== RPS27A (Ubiquitin-ribosomal protein eS31 fusion protein) in Sus scrofa ==

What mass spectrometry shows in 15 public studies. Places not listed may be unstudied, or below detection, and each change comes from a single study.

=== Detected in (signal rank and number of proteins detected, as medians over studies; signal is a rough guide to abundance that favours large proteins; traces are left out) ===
• lung: #36 of 6100 (1 study)
• longissimus dorsi muscle: #66 of 5100 (1 study)
• pancreas: #120 of 6500 (2 studies, 48 to 190)
• caudate nucleus: #120 of 5100 (1 study)
• breast: #120 of 2200 (1 study)
• bladder urothelium: #59 of 490 (1 study)
• pituitary gland: #370 of 6400 (1 study)
• heart: #340 of 1400 (1 study)
• liver: #730 of 5600 (1 study)
• IPEC-J2 cells (Sus scrofa with Salmonella enterica): #460 of 2100 (1 study)
• IPEC-J2 cells: #690 of 2000 (1 study)
• cerebral cortex: #1000 of 4600 (1 study)
• peripheral blood mononuclear cells: #980 of 2800 (1 study)

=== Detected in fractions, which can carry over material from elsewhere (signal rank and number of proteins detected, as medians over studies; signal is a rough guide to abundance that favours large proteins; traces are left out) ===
• seminal plasma, extracellular vesicles: #45 of 220 (1 study)
• gastric parietal cells, tubulovesicles: #180 of 2400 (1 study)
• gastric parietal cells, stimulation-associated vesicles: #390 of 2400 (1 study)

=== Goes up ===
• blood plasma of female Yorkshire pigs depleted of abundant proteins, 36 h into the experiment; abdominal sepsis with early APRV vs sham laparotomy: 1.6x (n=4)
• longissimus dorsi muscle of large-body Lijiang pigs; 6 months vs 0 months old, large-body Lijiang pigs: 1.8x (n=3)
• longissimus dorsi muscle of small-body Lijiang pigs; 6 months vs 0 months old, small-body Lijiang pigs: 1.8x (n=3)